**RAD23A Uncharacterized protein, Cavia porcellus**

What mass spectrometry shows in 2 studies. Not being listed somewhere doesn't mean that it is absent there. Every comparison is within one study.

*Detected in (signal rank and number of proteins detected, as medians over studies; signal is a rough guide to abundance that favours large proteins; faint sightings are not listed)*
- choroid | rank 1700 of 6700 (1 study)
- retina | rank 2100 of 6600 (1 study)
- sclera | rank 2300 of 6100 (1 study)

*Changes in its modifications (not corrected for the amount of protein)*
- S123 phosphorylation (XP_003468400.1): left ventricle free wall of guinea pig hearts; aortic constriction plus isoproterenol heart failure vs sham control: 1.8× higher (n=4)